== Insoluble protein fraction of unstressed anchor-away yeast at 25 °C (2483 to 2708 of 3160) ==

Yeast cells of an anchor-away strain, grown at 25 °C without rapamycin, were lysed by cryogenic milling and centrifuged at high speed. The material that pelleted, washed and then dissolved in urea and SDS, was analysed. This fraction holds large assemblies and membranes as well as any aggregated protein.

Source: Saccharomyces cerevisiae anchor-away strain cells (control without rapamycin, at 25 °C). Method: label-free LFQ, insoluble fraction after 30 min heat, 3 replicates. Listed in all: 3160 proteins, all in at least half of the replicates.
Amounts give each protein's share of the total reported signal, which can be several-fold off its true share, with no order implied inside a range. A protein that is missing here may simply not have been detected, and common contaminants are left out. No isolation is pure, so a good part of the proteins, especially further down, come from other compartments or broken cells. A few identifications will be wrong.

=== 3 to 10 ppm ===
Activator of C kinase protein 1 (ACK1) [Q07622]; Acetyl-coenzyme A synthetase 1 (ACS1) [Q01574]: known location: microsome and cytoplasm; Phosphoribosylaminoimidazole-succinocarboxamide synthase (ADE1) [P27616]; Phosphoribosylglycinamide formyltransferase (ADE8) [P04161]; Alanine--glyoxylate aminotransferase 1 (AGX1) [P43567]; Altered inheritance of mitochondria protein 3 (AIM3) [P38266]: known location: membrane raft; Altered inheritance of mitochondria protein 39, mitochondrial (AIM39) [Q08223]: known location: mitochondrion; Protein AIR2 (AIR2) [Q12476]: known location: nucleus; Chitobiosyldiphosphodolichol beta-mannosyltransferase (ALG1) [P16661]: known location: endoplasmic reticulum; Dolichyl pyrophosphate Glc1Man9GlcNAc2 alpha-1,3-glucosyltransferase (ALG8) [P40351]: known location: endoplasmic reticulum; Arrestin-related trafficking adapter 3 (ALY2) [P47029]: known location: cytoplasm; Probable transporter AQR1 (AQR1) [P53943]: known location: membrane; Ornithine carbamoyltransferase (ARG3) [P05150]: known location: cytoplasm; ADP-ribosylation factor-like protein 3 (ARL3) [Q02804]: known location: Golgi; Actin-related protein 5 (ARP5) [P53946]: known location: nucleus; ERAD-associated E3 ubiquitin-protein ligase ASI1 (ASI1) [P54074]: known location: nucleus; Autophagy-related protein 9 (ATG9) [Q12142]: known location: preautophagosomal structure membrane and cytoplasmic vesicle membrane; Protein BIG1 (BIG1) [P38813]: known location: endoplasmic reticulum; Biotin synthase, mitochondrial (BIO2) [P32451]: known location: mitochondrion; 25S rRNA (uridine(2634)-N(3))-methyltransferase (BMT5) [P40493]: known location: nucleus and nucleolus; EKC/KEOPS complex subunit BUD32 (BUD32) [P53323]: known location: cytoplasm and nucleus; Phosphopantetheine adenylyltransferase (CAB4) [P53332]: known location: cytoplasm and nucleus.
CCR4-associated factor 4 (CAF4) [P36130]: known location: mitochondrion; Centromere DNA-binding protein complex CBF3 subunit A (CBF2) [P32504]: known location: nucleus and chromosome; Covalently-linked cell wall protein 12 (CCW12) [Q12127]: known location: secreted and cell wall; Cell cycle serine/threonine-protein kinase CDC5/MSD2 (CDC5) [P32562]: known location: cytoplasm and cytoskeleton; Choline kinase (CKI1) [P20485]: known location: cytoplasm; COX assembly mitochondrial protein (CMC1) [P36064]: known location: mitochondrion; Conserved oligomeric Golgi complex subunit 2 (COG2) [P53271]: known location: Golgi; Conserved oligomeric Golgi complex subunit 7 (COG7) [P53195]: known location: Golgi; Ubiquinone biosynthesis monooxygenase COQ6, mitochondrial (COQ6) [P53318]: known location: mitochondrion; Protein COS8 (COS8) [P38723]: known location: membrane; Protein COS9 (COS9) [P36034]: known location: membrane; Cytochrome c oxidase assembly protein COX16, mitochondrial (COX16) [P47081]: known location: mitochondrion; Mitochondrial carnitine carrier (CRC1) [Q12289]: known location: mitochondrion; Homeostatic regulator of DAG (CRM2) [Q12275]: known location: vacuole and mitochondrion; Mediator of RNA polymerase II transcription subunit 9 (CSE2) [P33308]: known location: nucleus; CTD kinase subunit gamma (CTK3) [P46963]: known location: nucleus and nucleolus; Sister chromatid cohesion protein DCC1 (DCC1) [P25559]; DNA polymerase epsilon subunit B (DPB2) [P24482]: known location: cytoplasm and nucleus; DNA polymerase epsilon subunit D (DPB4) [Q04603]: known location: nucleus; Chromatin modification-related protein EAF1 (EAF1) [Q06337]: known location: nucleus; Protein EAR1 (EAR1) [Q03212]: known location: endosome membrane and vacuole; Protein EGO2 (EGO2) [Q3E830].
Elongator complex protein 4 (ELP4) [Q02884]: known location: cytoplasm and nucleus; Efficient mitochondria targeting-associated protein 19 (EMA19) [Q12155]: known location: endoplasmic reticulum; Early meiotic induction protein 1 (EMI1) [Q04406]; Epsin-4 (ENT4) [Q07872]; Uncharacterized transporter ESBP6 (ESBP6) [P53918]: known location: endoplasmic reticulum; Flavin adenine dinucleotide synthase (FAD1) [P38913]: known location: cytoplasm; Factor arrest protein 11 (FAR11) [P53917]; Flavin carrier protein 1 (FLC1) [Q08967]: known location: endoplasmic reticulum; Riboflavin kinase (FMN1) [Q03778]: known location: microsome and mitochondrion; N-acyl-phosphatidylethanolamine-hydrolyzing phospholipase D, mitochondrial (FMP30) [Q02883]: known location: mitochondrion; Oxaloacetate tautomerase FMP41, mitochondrial (FMP41) [P53889]: known location: mitochondrion; Folic acid synthesis protein FOL1 (FOL1) [P53848]: known location: mitochondrion; Nucleoside transporter FUN26 (FUN26) [P31381]: known location: membrane; Glycerol 2-dehydrogenase (NADP(+)) (GCY1) [P14065]: known location: cytoplasm; Transcriptional activator/repressor GIS1 (GIS1) [Q03833]: known location: nucleus; Glyoxalase I (GLO1) [P50107]; Glucosamine 6-phosphate N-acetyltransferase (GNA1) [P43577]; Guanine nucleotide-binding protein subunit beta 1 (GPB1) [Q08886]: known location: cytoplasm; Glycerophosphocholine acyltransferase 1 (GPC1) [P48236]: known location: membrane; Monothiol glutaredoxin-5, mitochondrial (GRX5) [Q02784]: known location: mitochondrion; Glycogen [starch] synthase isoform 1 (GSY1) [P23337]; Transcriptional activator HAA1 (HAA1) [Q12753]: known location: nucleus.
Histone deacetylase HDA1 (HDA1) [P53973]: known location: nucleus; Heme-binding protein HMX1 (HMX1) [P32339]: known location: endoplasmic reticulum; 30 kDa heat shock protein (HSP30) [P25619]: known location: membrane; Glutathione-independent glyoxalase HSP31 (HSP31) [Q04432]: known location: cytoplasm and p-body; Sugar utilization regulatory protein IMP2 (IMP2') [P32351]; Inner membrane assembly complex subunit 17 (INA17) [Q02888]: known location: mitochondrion; ISWI one complex protein 3 (IOC3) [P43596]: known location: nucleus; Inhibitory regulator protein IRA2 (IRA2) [P19158]: known location: cytoplasm; Vacuolar protein sorting-associated protein IST1 (IST1) [P53843]: known location: cytoplasm and endosome; Importin subunit beta-5 (KAP114) [P53067]: known location: cytoplasm and nucleus; Probable serine/threonine-protein kinase KCC4 (KCC4) [P25389]: known location: bud neck; Serine/threonine-protein kinase KIN4 (KIN4) [Q01919]; Lipid droplet hydrolase 1 (LDH1) [P38139]: known location: lipid droplet; U2 small nuclear ribonucleoprotein A' (LEA1) [Q08963]: known location: nucleus; Transcriptional regulatory protein LGE1 (LGE1) [Q02796]: known location: nucleus; Protein LTO1 (LTO1) [P53846]: known location: nucleus; Protein LUC7 (LUC7) [Q07508]: known location: nucleus; E3 ubiquitin-protein ligase MAG2 (MAG2) [Q06436]: known location: cytoplasm; Inner membrane mitoribosome receptor MBA1, mitochondrial (MBA1) [P38300]: known location: mitochondrion; Mediator of RNA polymerase II transcription subunit 8 (MED8) [P38304]: known location: nucleus; Protein MEH1 (MEH1) [Q02205]: known location: vacuole; Protein MGA2 (MGA2) [P40578]: known location: membrane.
MEMO1 family protein MHO1 (MHO1) [P47085]: known location: cytoplasm and nucleus; MAP-homologous protein 1 (MHP1) [P43638]: known location: cytoplasm and cytoskeleton; Protein MLF3 (MLF3) [P32047]: known location: cytoplasm; Mitochondrial metal transporter 2 (MMT2) [Q08970]: known location: mitochondrion; Alpha-1,3-mannosyltransferase MNT3 (MNT3) [P40549]: known location: Golgi; Transcriptional activator/repressor MOT3 (MOT3) [P54785]: known location: nucleus; Mannose 6-phosphate receptor-like protein 1 (MRL1) [Q06815]: known location: Golgi and endosome membrane; Small ribosomal subunit protein bS6m (MRP17) [P28778]: known location: mitochondrion; Large ribosomal subunit protein uL3m (MRPL9) [P31334]: known location: mitochondrion; Mitochondrial RNA-splicing protein MRS1 (MRS1) [P07266]: known location: mitochondrion; MIOREX complex component 3 (MRX3) [P38172]: known location: mitochondrion; Probable zinc transporter MSC2 (MSC2) [Q03455]: known location: endoplasmic reticulum and nucleus; Protein MSO1 (MSO1) [P53604]; Phosphatidylinositol 4-phosphate 5-kinase MSS4 (MSS4) [P38994]: known location: cell membrane; Tyrosine--tRNA ligase, mitochondrial (MSY1) [P48527]: known location: mitochondrion; Maintenance of telomere capping protein 5 (MTC5) [Q03897]: known location: vacuole; Methylenetetrahydrofolate dehydrogenase [NAD(+)] (MTD1) [Q02046]: known location: cytoplasm and nucleus; mRNA transport regulator MTR10 (MTR10) [Q99189]: known location: nucleus; Sorting nexin MVP1 (MVP1) [P40959]: known location: cytoplasm and endosome membrane; Protein NAM8 (NAM8) [Q00539]; SAGA complex subunit NGG1 (NGG1) [P32494]: known location: nucleus; Na(+)/H(+) antiporter (NHA1) [Q99271]: known location: cell membrane.
Omega-amidase NIT3 (NIT3) [P49954]; Protein NNF2 (NNF2) [P53253]: known location: endoplasmic reticulum; Stress response protein NST1 (NST1) [P53935]: known location: cytoplasm; Protein NUD1 (NUD1) [P32336]: known location: cytoplasm and cytoskeleton; Protein OCA4 (OCA4) [P25366]; Origin recognition complex subunit 5 (ORC5) [P50874]: known location: nucleus; PAN2-PAN3 deadenylation complex catalytic subunit PAN2 (PAN2) [P53010]: known location: cytoplasm; Proteasome chaperone 1 (PBA1) [Q05778]: known location: cytoplasm; Protease B inhibitor 2 (PBI2) [P0CT04]: known location: cytoplasm; EKC/KEOPS complex subunit PCC1 (PCC1) [Q3E833]: known location: nucleus and chromosome; Protein PCF11 (PCF11) [P39081]: known location: nucleus; Carboxypeptidase Y-deficient protein 8 (PEP8) [P40335]; Protein PET54 (PET54) [P10834]: known location: mitochondrion; GPI mannosyltransferase 2 subunit PGA1 (PGA1) [P53896]: known location: endoplasmic reticulum; Mediator of RNA polymerase II transcription subunit 3 (PGD1) [P40356]: known location: nucleus; Phosphatidylinositol 4-kinase PIK1 (PIK1) [P39104]: known location: nucleus and Golgi; [PSI+] inducibility protein 3 (PIN3) [Q06449]: known location: cytoplasm and nucleus; Ribonucleases P/MRP protein subunit POP1 (POP1) [P41812]: known location: cytoplasm and nucleus; Pre-mRNA-splicing factor PRP21 (PRP21) [P32524]: known location: nucleus; Pre-mRNA-splicing factor 8 (PRP8) [P33334]: known location: nucleus; Ribose-phosphate pyrophosphokinase 2 (PRS2) [P38620]: known location: cytoplasm; Protein PSP1 (PSP1) [P50896]: known location: cytoplasm and mitochondrion.
Cell wall mannoprotein PST1 (PST1) [Q12355]: known location: cell membrane and secreted; Serine/threonine-protein phosphatase 4 regulatory subunit 3 (PSY2) [P40164]: known location: nucleus; Protein phosphatase 2C homolog 3 (PTC3) [P34221]: known location: cytoplasm and nucleus; DNA repair protein RAD51 (RAD51) [P25454]: known location: nucleus and chromosome; 5'-3' exoribonuclease 2 (RAT1) [Q02792]: known location: nucleus; 25S rRNA (cytosine(2278)-C(5))-methyltransferase (RCM1) [P53972]: known location: nucleus and nucleolus; Regulator of calcineurin 2 (RCN2) [Q12044]: known location: cytoplasm; RHO GTPase-activating protein RGD1 (RGD1) [P38339]: known location: cytoplasm; Rho-GTPase-activating protein RGD3 (RGD3) [P38870]: known location: cytoplasmic vesicle membrane and cell membrane; DNA-directed RNA polymerase I subunit RPA14 (RPA14) [P50106]: known location: nucleus and nucleolus; DNA-directed RNA polymerase III subunit RPC8 (RPC25) [P35718]: known location: nucleus; Ribosomal RNA-processing protein 17 (RRP17) [Q04031]: known location: nucleus and nucleolus; NEDD8-like protein RUB1 (RUB1) [Q03919]; Protein SAP1 (SAP1) [P39955]; Eisosome protein SEG2 (SEG2) [P34250]: known location: cell membrane; D-3-phosphoglycerate dehydrogenase 1 (SER3) [P40054]; SET domain-containing protein 3 (SET3) [P36124]; SWI5-dependent HO expression protein 4 (SHE4) [P51534]: known location: cytoplasm; Cytochrome oxidase assembly protein SHY1 (SHY1) [P53266]: known location: mitochondrion; Nucleotide exchange factor SIL1 (SIL1) [Q08199]: known location: endoplasmic reticulum; Regulatory protein SIR3 (SIR3) [P06701]: known location: nucleus; Serine/threonine-protein phosphatase PP1-1 (SIT4) [P20604]: known location: cytoplasm.
Exosome complex component SKI6 (SKI6) [P46948]: known location: cytoplasm and nucleus; Antiviral protein SKI8 (SKI8) [Q02793]: known location: cytoplasm and nucleus; Transcription factor SKN7 (SKN7) [P38889]: known location: nucleus; Chitin synthase regulator SKT5 (SKT5) [P34226]: known location: cell membrane; Serine/threonine-protein kinase SKY1 (SKY1) [Q03656]; Structural maintenance of chromosomes protein 2 (SMC2) [P38989]: known location: nucleus and cytoplasm; SWI/SNF chromatin-remodeling complex subunit SNF5 (SNF5) [P18480]: known location: nucleus; U1 small nuclear ribonucleoprotein component SNU71 (SNU71) [P53207]: known location: cytoplasm and nucleus; Sorting nexin-4 (SNX4) [P47057]: known location: cytoplasm and cytosol; Protein SOK1 (SOK1) [P40317]: known location: nucleus; 6-phosphogluconolactonase-like protein 2 (SOL2) [P37262]: known location: cytoplasm; Mediator of RNA polymerase II transcription subunit 20 (SRB2) [P34162]: known location: nucleus; Mediator of RNA polymerase II transcription subunit 17 (SRB4) [P32569]: known location: nucleus; Protein STU1 (STU1) [P38198]: known location: nucleus and cytoplasm; SWR1-complex protein 4 (SWC4) [P53201]: known location: nucleus; Helicase SWR1 (SWR1) [Q05471]: known location: nucleus; Pre-mRNA-splicing factor SYF1 (SYF1) [Q04048]: known location: nucleus; Syntaxin-8 (SYN8) [P31377]: known location: endosome membrane; Transcription initiation factor TFIID subunit 8 (TAF8) [Q03750]: known location: nucleus; Cell morphogenesis protein PAG1 (TAO3) [P40468]; Protein TBF1 (TBF1) [Q02457]: known location: nucleus and chromosome; Uncharacterized oxidoreductase TDA5 (TDA5) [Q06417]: known location: mitochondrion.
Peroxisomal acyl-coenzyme A thioester hydrolase 1 (TES1) [P41903]: known location: peroxisome; Transcription initiation factor IIE subunit alpha (TFA1) [P36100]: known location: nucleus; General transcription and DNA repair factor IIH subunit TFB4 (TFB4) [Q12004]: known location: nucleus; Transcription factor tau 138 kDa subunit (TFC3) [P34111]: known location: nucleus and mitochondrion; Transcription factor tau 131 kDa subunit (TFC4) [P33339]: known location: nucleus; Thiamine transporter THI72 (THI72/THI7) [Q08579]: known location: membrane; Protein THP3 (THP3) [Q12049]: known location: nucleus; Mitochondrial import inner membrane translocase subunit TIM12 (TIM12) [P32830]: known location: mitochondrion; Translation machinery-associated protein 17 (TMA17) [Q12513]: known location: cytoplasm and nucleus; Polyamine transporter 4 (TPO4) [Q12256]: known location: cell membrane; tRNA 2'-phosphotransferase (TPT1) [Q12272]; Trafficking protein particle complex II-specific subunit 130 (TRS130) [Q03660]: known location: Golgi; Trafficking protein particle complex subunit 33 (TRS33) [Q99394]: known location: Golgi and endoplasmic reticulum; 20S rRNA accumulation protein 4 (TSR4) [P25040]: known location: cytoplasm; Transposon Ty1-LR1 Gag-Pol polyprotein (TY1B-LR1/TY1B-ER2) [Q12088]: known location: cytoplasm and nucleus; Transposon Ty1-OL Gag-Pol polyprotein (TY1B-OL) [Q12273]: known location: cytoplasm and nucleus; Ubiquitin-activating enzyme E1-like (UBA2) [P52488]: known location: nucleus; Dihydroorotase (URA4) [P20051]; Vacuole morphology and inheritance protein 14 (VAC14) [Q06708]: known location: vacuole; Vacuolar segregation protein 7 (VAC7) [P53950]: known location: vacuole; Vacuolar cation-chloride cotransporter 1 (VHC1) [P38329]: known location: vacuole; Low affinity vacuolar monovalent cation/H(+) antiporter (VNX1) [P42839]: known location: vacuole.
Vacuolar protein sorting-associated protein 27 (VPS27) [P40343]: known location: endosome membrane; RNA-binding protein VTS1 (VTS1) [Q08831]: known location: cytoplasm and cytosol; Protein AF-9 homolog (YAF9) [P53930]: known location: cytoplasm and nucleus; Clathrin coat assembly protein AP180B (YAP1802) [P53309]: known location: bud and bud neck; Carnitine O-acetyltransferase YAT2 (YAT2) [P40017]: known location: cytoplasm; Uncharacterized glycosyl hydrolase YBR056W (YBR056W) [P38081]: known location: mitochondrion; Mitochondrial nicotinamide adenine dinucleotide transporter 2 (YEA6) [P39953]: known location: mitochondrion; Sterol esterase 2 (YEH2) [Q07950]: known location: cell membrane; Ankyrin repeat-containing protein YGL242C (YGL242C) [P53066]; Uncharacterized protein YGR117C (YGR117C) [P53270]; Uncharacterized protein YGR122W (YGR122W) [P53272]; Putative elongation factor 1 gamma homolog (YGR201C) [P42936]; MIP18 family protein YHR122W (YHR122W) [P38829]; Uncharacterized oxidoreductase YIR035C (YIR035C) [P40579]; S-formylglutathione hydrolase (YJL068C) [P40363]: known location: cytoplasm; Splicing factor YJU2 (YJU2) [P28320]: known location: nucleus; CRAL-TRIO domain-containing protein YKL091C (YKL091C) [P33324]; Mitochondrial hydrolase YKR070W (YKR070W) [P36151]: known location: mitochondrion; FAS1 domain-containing protein YLR001C (YLR001C) [Q07895]: known location: vacuole; Uncharacterized SVF1-like protein YLR225C (YLR225C) [Q05948]: known location: cytoplasm; Uncharacterized protein YMR074C (YMR074C) [Q04773]; UPF0659 protein YMR090W (YMR090W) [Q04304]: known location: cytoplasm.
Vacuolar membrane protein YNL058C (YNL058C) [P53947]: known location: vacuole; Probable dipeptidyl peptidase 3 (YOL057W) [Q08225]: known location: cytoplasm; GTP-binding protein YPT11 (YPT11) [P48559]: known location: endoplasmic reticulum and bud tip; Ran-specific GTPase-activating protein 2 (YRB2) [P40517]: known location: nucleus; Probable mannosyltransferase YUR1 (YUR1) [P26725]: known location: Golgi; Zinc-regulated GTPase metalloprotein activator 1 (ZNG1) [P53729].